# Gallus gallus Sorting nexin (SNX5)

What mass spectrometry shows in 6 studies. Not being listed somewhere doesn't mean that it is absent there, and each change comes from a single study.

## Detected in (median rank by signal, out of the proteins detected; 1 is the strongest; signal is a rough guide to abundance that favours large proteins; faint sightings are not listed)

• liver: rank 1600 of 5300 (1 study)
• embryonic fibroblasts: rank 1300 of 2300 (1 study)
• midbrain: rank 2200 of 5800 (1 study)
• DT40 cells: rank 2700 of 6100 (1 study)
• brain: rank 3000 of 6300 (1 study)
• bursa of Fabricius (Gallus gallus with Reticuloendotheliosis virus): rank 3200 of 5600 (1 study)